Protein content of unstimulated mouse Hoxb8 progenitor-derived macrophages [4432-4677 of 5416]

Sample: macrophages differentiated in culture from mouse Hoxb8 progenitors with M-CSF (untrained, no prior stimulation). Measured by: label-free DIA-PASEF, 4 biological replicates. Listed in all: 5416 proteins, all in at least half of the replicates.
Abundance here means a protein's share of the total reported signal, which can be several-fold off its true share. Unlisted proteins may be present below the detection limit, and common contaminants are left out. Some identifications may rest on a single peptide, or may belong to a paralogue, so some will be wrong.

4432. Nol11 Nucleolar protein 11: 17 ppm
4433. Diablo Diablo IAP-binding mitochondrial protein: 17 ppm
4434. Rab43 Ras-related protein Rab-43: 17 ppm
4435. Ncor1 Nuclear receptor corepressor 1: 17 ppm
4436. Acsf3 Malonate--CoA ligase ACSF3, mitochondrial: 17 ppm
4437. Ppan Suppressor of SWI4 1 homolog: 17 ppm
4438. Sepsecs O-phosphoseryl-tRNA(Sec) selenium transferase: 17 ppm
4439. Sap30bp SAP30-binding protein: 17 ppm
4440. Tdrd3 Tudor domain-containing protein 3: 17 ppm
4441. Mgmt Methylated-DNA--protein-cysteine methyltransferase: 17 ppm
4442. Rhbdf2 Inactive rhomboid protein 2: 17 ppm
4443. Ncoa6 Nuclear receptor coactivator 6: 17 ppm
4444. Slc9a8 Sodium/hydrogen exchanger 8: 17 ppm
4445. Sowahc Ankyrin repeat domain-containing protein SOWAHC: 17 ppm
4446. Lrrc7 Leucine-rich repeat-containing protein 7: 17 ppm
4447. Zc3h7b: 17 ppm
4448. Rap2a Ras-related protein Rap-2a: 17 ppm
4449. Clptm1l Lipid scramblase CLPTM1L: 17 ppm
4450. Srsf10 Serine/arginine-rich splicing factor 10: 17 ppm
4451. Jade2 E3 ubiquitin-protein ligase Jade-2: 17 ppm
4452. Mafg Transcription factor MafG: 17 ppm
4453. Nsmce2 E3 SUMO-protein ligase NSE2: 17 ppm
4454. Yipf5 Protein YIPF5: 17 ppm
4455. 2210016F16Rik: 17 ppm
4456. Dip2a Disco-interacting protein 2 homolog A: 17 ppm
4457. Sfxn2 Sideroflexin-2: 17 ppm
4458. Phf6 PHD finger protein 6: 17 ppm
4459. Wac WW domain-containing adapter protein with coiled-coil: 16 ppm
4460. Osbpl6 Oxysterol-binding protein-related protein 6: 16 ppm
4461. Patl1 Protein PAT1 homolog 1: 16 ppm
4462. Wasl Actin nucleation-promoting factor WASL: 16 ppm
4463. Wdr3 WD repeat-containing protein 3: 16 ppm
4464. Pik3cg Phosphatidylinositol 4,5-bisphosphate 3-kinase catalytic subunit gamma isoform: 16 ppm
4465. Cpsf1 Cleavage and polyadenylation specificity factor subunit 1: 16 ppm
4466. Ndufb6 NADH dehydrogenase [ubiquinone] 1 beta subcomplex subunit 6: 16 ppm
4467. Ap3m2 AP-3 complex subunit mu-2: 16 ppm
4468. Chd1 Chromodomain-helicase-DNA-binding protein 1: 16 ppm
4469. Snx15 Sorting nexin-15: 16 ppm
4470. Golga1 Golgin subfamily A member 1: 16 ppm
4471. Zfp36l2 mRNA decay activator protein ZFP36L2: 16 ppm
4472. Derpc Decreased expression in renal and prostate cancer protein: 16 ppm
4473. Fadd FAS-associated death domain protein: 16 ppm
4474. Stn1 CST complex subunit STN1: 16 ppm
4475. Baz2a Bromodomain adjacent to zinc finger domain protein 2A: 16 ppm
4476. Nacc1 Nucleus accumbens-associated protein 1: 16 ppm
4477. Rbm45 RNA-binding protein 45: 16 ppm
4478. Helb DNA helicase B: 16 ppm
4479. Gemin5 Gem-associated protein 5: 16 ppm
4480. Isg20l2 Interferon-stimulated 20 kDa exonuclease-like 2: 16 ppm
4481. Xab2 Pre-mRNA-splicing factor SYF1: 16 ppm
4482. Pbk Lymphokine-activated killer T-cell-originated protein kinase: 16 ppm
4483. Nbn Nibrin: 16 ppm
4484. Akap8l A-kinase anchor protein 8-like: 16 ppm
4485. Clec2d C-type lectin domain family 2 member D: 16 ppm
4486. Tmem120b Transmembrane protein 120B: 16 ppm
4487. Il3ra Interleukin-3 receptor subunit alpha: 16 ppm
4488. Cog8 Conserved oligomeric Golgi complex subunit 8: 16 ppm
4489. Mrps18c Small ribosomal subunit protein bS18m: 16 ppm
4490. Cd1d1 Antigen-presenting glycoprotein CD1d1: 16 ppm
4491. Kat7 Histone acetyltransferase KAT7: 16 ppm
4492. Exoc6 Exocyst complex component 6: 16 ppm
4493. Cisd3 CDGSH iron-sulfur domain-containing protein 3, mitochondrial: 16 ppm
4494. Pus7 Pseudouridylate synthase 7 homolog: 16 ppm
4495. Sphk2 Sphingosine kinase 2: 16 ppm
4496. Coil Coilin: 16 ppm
4497. Klhdc4 Kelch domain-containing protein 4: 16 ppm
4498. Carnmt1 Carnosine N-methyltransferase: 16 ppm
4499. Tasor Protein TASOR: 16 ppm
4500. Timm22 Mitochondrial import inner membrane translocase subunit Tim22: 16 ppm
4501. Mtg1 Mitochondrial ribosome-associated GTPase 1: 16 ppm
4502. Crebbp Histone lysine acetyltransferase CREBBP: 16 ppm
4503. Cox7a2l: 16 ppm
4504. Dhrs11 Dehydrogenase/reductase SDR family member 11: 16 ppm
4505. Thtpa Thiamine-triphosphatase: 16 ppm
4506. Cdc37l1 Hsp90 co-chaperone Cdc37-like 1: 16 ppm
4507. Dmpk Myotonin-protein kinase: 16 ppm
4508. Sdc3 Syndecan-3: 16 ppm
4509. Tubgcp2 Gamma-tubulin complex component 2: 16 ppm
4510. Mnat1 CDK-activating kinase assembly factor MAT1: 16 ppm
4511. Bola3 BolA-like protein 3: 16 ppm
4512. Cwc27 Spliceosome-associated protein CWC27 homolog: 16 ppm
4513. Anapc1 Anaphase-promoting complex subunit 1: 16 ppm
4514. Gss Glutathione synthetase: 16 ppm
4515. Mphosph8 M-phase phosphoprotein 8: 16 ppm
4516. Rab11fip1 Rab11 family-interacting protein 1: 16 ppm
4517. Bax Apoptosis regulator BAX: 16 ppm
4518. Fnbp1l Formin-binding protein 1-like: 16 ppm
4519. Coq4 Ubiquinone biosynthesis protein COQ4 homolog, mitochondrial: 16 ppm
4520. Rnf123 E3 ubiquitin-protein ligase RNF123: 16 ppm
4521. Gins1 DNA replication complex GINS protein PSF1: 16 ppm
4522. Ep400 E1A-binding protein p400: 16 ppm
4523. Lair1 Leukocyte-associated immunoglobulin-like receptor 1: 16 ppm
4524. Virma Protein virilizer homolog: 16 ppm
4525. Pdrg1 p53 and DNA damage-regulated protein 1: 16 ppm
4526. Bag2 BAG family molecular chaperone regulator 2: 16 ppm
4527. Ly75 Lymphocyte antigen 75: 16 ppm
4528. Ddx52 Probable ATP-dependent RNA helicase DDX52: 16 ppm
4529. Ckap4 Cytoskeleton-associated protein 4: 16 ppm
4530. Mrpl34 Large ribosomal subunit protein bL34m: 16 ppm
4531. Mbd1 Methyl-CpG-binding domain protein 1: 16 ppm
4532. Srfbp1 Serum response factor-binding protein 1: 16 ppm
4533. Mctp1 Multiple C2 and transmembrane domain-containing protein 1: 16 ppm
4534. Tor1a Torsin-1A: 16 ppm
4535. Yars2 Tyrosine--tRNA ligase, mitochondrial: 16 ppm
4536. Sp2 Transcription factor Sp2: 16 ppm
4537. Gpatch11 G patch domain-containing protein 11: 16 ppm
4538. Rps6ka4 Ribosomal protein S6 kinase alpha-4: 16 ppm
4539. 2410004B18Rik: 16 ppm
4540. Med24 Mediator of RNA polymerase II transcription subunit 24: 16 ppm
4541. Kif1c Kinesin-like protein KIF1C: 15 ppm
4542. Yeats4 YEATS domain-containing protein 4: 15 ppm
4543. Ppp1r11 E3 ubiquitin-protein ligase PPP1R11: 15 ppm
4544. Gtf3c3: 15 ppm
4545. Mcrs1 Microspherule protein 1: 15 ppm
4546. Arid4a AT-rich interactive domain-containing protein 4A: 15 ppm
4547. Card10 Caspase recruitment domain-containing protein 10: 15 ppm
4548. Cdkn1b Cyclin-dependent kinase inhibitor 1B: 15 ppm
4549. Cmip C-Maf-inducing protein: 15 ppm
4550. Sec11c Signal peptidase complex catalytic subunit SEC11C: 15 ppm
4551. Mfn1 Mitofusin-1: 15 ppm
4552. Ccdc43 Coiled-coil domain-containing protein 43: 15 ppm
4553. Alg9 Alpha-1,2-mannosyltransferase ALG9: 15 ppm
4554. Pacc1 Proton-activated chloride channel: 15 ppm
4555. Stt3a Dolichyl-diphosphooligosaccharide--protein glycosyltransferase subunit STT3A: 15 ppm
4556. Rrp1 Ribosomal RNA processing protein 1 homolog A: 15 ppm
4557. Tigd2 Tigger transposable element-derived protein 2: 15 ppm
4558. Zfp655: 15 ppm
4559. Pitpnm1 Membrane-associated phosphatidylinositol transfer protein 1: 15 ppm
4560. Ptrh1 Probable peptidyl-tRNA hydrolase: 15 ppm
4561. Dock5 Dedicator of cytokinesis protein 5: 15 ppm
4562. Nol8 Nucleolar protein 8: 15 ppm
4563. Psme4 Proteasome activator complex subunit 4: 15 ppm
4564. Atp13a2 Polyamine-transporting ATPase 13A2: 15 ppm
4565. Ybx3 Y-box-binding protein 3: 15 ppm
4566. Mdga2 MAM domain-containing glycosylphosphatidylinositol anchor protein 2: 15 ppm
4567. Il7r Interleukin-7 receptor subunit alpha: 15 ppm
4568. Ikzf5 Zinc finger protein Pegasus: 15 ppm
4569. Ggta1 N-acetyllactosaminide alpha-1,3-galactosyltransferase: 15 ppm
4570. Stk11ip Serine/threonine-protein kinase 11-interacting protein: 15 ppm
4571. Sacs Sacsin: 15 ppm
4572. Tomm7 Mitochondrial import receptor subunit TOM7 homolog: 15 ppm
4573. Plxnd1 Plexin-D1: 15 ppm
4574. Tars2 Threonine--tRNA ligase, mitochondrial: 15 ppm
4575. Relch RAB11-binding protein RELCH: 15 ppm
4576. Sdhaf4 Succinate dehydrogenase assembly factor 4, mitochondrial: 15 ppm
4577. Bckdk Branched-chain alpha-ketoacid dehydrogenase kinase: 15 ppm
4578. Ep300 Histone acetyltransferase p300: 15 ppm
4579. Tnpo2 Transportin-2: 15 ppm
4580. Slc25a19 Mitochondrial thiamine pyrophosphate carrier: 15 ppm
4581. Snapc1 snRNA-activating protein complex subunit 1: 15 ppm
4582. Ints8 Integrator complex subunit 8: 15 ppm
4583. Mdc1 Mediator of DNA damage checkpoint protein 1: 15 ppm
4584. Rbmx2 RNA-binding motif protein, X-linked 2: 15 ppm
4585. Pcm1 Pericentriolar material 1 protein: 15 ppm
4586. Tspan31 Tetraspanin-31: 15 ppm
4587. Abcg3 ATP-binding cassette sub-family G member 3: 15 ppm
4588. Rapgef1: 15 ppm
4589. Mtmr2 Phosphatidylinositol-3,5-bisphosphate 3-phosphatase MTMR2: 15 ppm
4590. Nme9 Thioredoxin domain-containing protein 6: 15 ppm
4591. Zc2hc1a Zinc finger C2HC domain-containing protein 1A: 15 ppm
4592. Kmt2c Histone-lysine N-methyltransferase 2C: 15 ppm
4593. Ninj1 Ninjurin-1: 15 ppm
4594. Plekhm2 Pleckstrin homology domain-containing family M member 2: 15 ppm
4595. Bysl Bystin: 15 ppm
4596. Eml3 Echinoderm microtubule-associated protein-like 3: 15 ppm
4597. Dpp8 Dipeptidyl peptidase 8: 15 ppm
4598. Rbmxl1 RNA binding motif protein, X-linked-like-1: 15 ppm
4599. Gtf2e2 General transcription factor IIE subunit 2: 15 ppm
4600. Arl15 ADP-ribosylation factor-like protein 15: 15 ppm
4601. Grxcr1 Glutaredoxin domain-containing cysteine-rich protein 1: 15 ppm
4602. Mtif3 Translation initiation factor IF-3, mitochondrial: 15 ppm
4603. Lst1 Leukocyte-specific transcript 1 protein: 15 ppm
4604. Crlf2 Cytokine receptor-like factor 2: 15 ppm
4605. Coq6 Ubiquinone biosynthesis monooxygenase COQ6, mitochondrial: 15 ppm
4606. Heatr6 HEAT repeat-containing protein 6: 15 ppm
4607. Grsf1 G-rich sequence factor 1: 15 ppm
4608. Ino80c INO80 complex subunit C: 15 ppm
4609. Tjap1 Tight junction-associated protein 1: 15 ppm
4610. Polr2h DNA-directed RNA polymerases I, II, and III subunit RPABC3: 15 ppm
4611. Zmym2 Zinc finger MYM-type protein 2: 15 ppm
4612. Gtf2h1 General transcription factor IIH subunit 1: 15 ppm
4613. Raf1 RAF proto-oncogene serine/threonine-protein kinase: 15 ppm
4614. Ntan1 Protein N-terminal asparagine amidohydrolase: 15 ppm
4615. Rgn Regucalcin: 15 ppm
4616. Ankrd49 Ankyrin repeat domain-containing protein 49: 15 ppm
4617. Ublcp1 Ubiquitin-like domain-containing CTD phosphatase 1: 15 ppm
4618. Tmem230 Transmembrane protein 230: 15 ppm
4619. Cenpc Centromere protein C: 15 ppm
4620. Tada1 Transcriptional adapter 1: 15 ppm
4621. Dpy19l1 Protein C-mannosyl-transferase DPY19L1: 15 ppm
4622. Rnf31 E3 ubiquitin-protein ligase RNF31: 15 ppm
4623. Riok1 Serine/threonine-protein kinase RIO1: 15 ppm
4624. Med16 Mediator of RNA polymerase II transcription subunit 16: 15 ppm
4625. Nedd1 Protein NEDD1: 15 ppm
4626. Armcx3 Armadillo repeat-containing X-linked protein 3: 15 ppm
4627. Cln8 Protein CLN8: 15 ppm
4628. Rnf40 E3 ubiquitin-protein ligase BRE1B: 15 ppm
4629. Smpd4 Sphingomyelin phosphodiesterase 4: 15 ppm
4630. Fnbp4 Formin-binding protein 4: 15 ppm
4631. Pogz Pogo transposable element with ZNF domain: 15 ppm
4632. Usp3 Ubiquitin carboxyl-terminal hydrolase 3: 15 ppm
4633. Ncoa4 Nuclear receptor coactivator 4: 15 ppm
4634. Vrk3 Serine/threonine-protein kinase VRK3: 15 ppm
4635. Tfdp1 Transcription factor Dp-1: 14 ppm
4636. Nfrkb Nuclear factor related to kappa-B-binding protein: 14 ppm
4637. Bloc1s3 Biogenesis of lysosome-related organelles complex 1 subunit 3: 14 ppm
4638. Desi2 Deubiquitinase DESI2: 14 ppm
4639. Arhgef18 Rho guanine nucleotide exchange factor 18: 14 ppm
4640. Maco1 Macoilin: 14 ppm
4641. Nlrp3 NACHT, LRR and PYD domains-containing protein 3: 14 ppm
4642. 5730455P16Rik: 14 ppm
4643. Mier1 Mesoderm induction early response protein 1: 14 ppm
4644. Tbc1d20 TBC1 domain family member 20: 14 ppm
4645. Cnot10 CCR4-NOT transcription complex subunit 10: 14 ppm
4646. Tsc22d4 TSC22 domain family protein 4: 14 ppm
4647. Rgl1 Ral guanine nucleotide dissociation stimulator-like 1: 14 ppm
4648. Pdcd2 Programmed cell death protein 2: 14 ppm
4649. Anapc4 Anaphase-promoting complex subunit 4: 14 ppm
4650. Atp11a Phospholipid-transporting ATPase IH: 14 ppm
4651. Tbrg1 Transforming growth factor beta regulator 1: 14 ppm
4652. Cdh23 Cadherin-23: 14 ppm
4653. Cdk7 Cyclin-dependent kinase 7: 14 ppm
4654. Mrpl51 Large ribosomal subunit protein mL51: 14 ppm
4655. Clasp1 CLIP-associating protein 1: 14 ppm
4656. Minpp1 Multiple inositol polyphosphate phosphatase 1: 14 ppm
4657. Wdr74 WD repeat-containing protein 74: 14 ppm
4658. Med12 Mediator of RNA polymerase II transcription subunit 12: 14 ppm
4659. Igsf8 Immunoglobulin superfamily member 8: 14 ppm
4660. Carm1 Histone-arginine methyltransferase CARM1: 14 ppm
4661. Dmxl2 DmX-like protein 2: 14 ppm
4662. Ccdc186 Coiled-coil domain-containing protein 186: 14 ppm
4663. Unc93b1 Protein unc-93 homolog B1: 14 ppm
4664. Mapkapk3 MAP kinase-activated protein kinase 3: 14 ppm
4665. Gramd1a Protein Aster-A: 14 ppm
4666. Gpat4 Glycerol-3-phosphate acyltransferase 4: 14 ppm
4667. Grpel2 GrpE protein homolog 2, mitochondrial: 14 ppm
4668. Gcfc2 Intron Large complex component GCFC2: 14 ppm
4669. Nmd3 60S ribosomal export protein NMD3: 14 ppm
4670. Cwc25 Pre-mRNA-splicing factor CWC25 homolog: 14 ppm
4671. Sec22a Vesicle-trafficking protein SEC22a: 14 ppm
4672. Zfand5 AN1-type zinc finger protein 5: 14 ppm
4673. Tprg1l Tumor protein p63-regulated gene 1-like protein: 14 ppm
4674. Chek2 Serine/threonine-protein kinase Chk2: 14 ppm
4675. Mrps18a Large ribosomal subunit protein mL66: 14 ppm
4676. Nos2 Nitric oxide synthase, inducible: 14 ppm
4677. Pus10 tRNA pseudouridine synthase Pus10: 14 ppm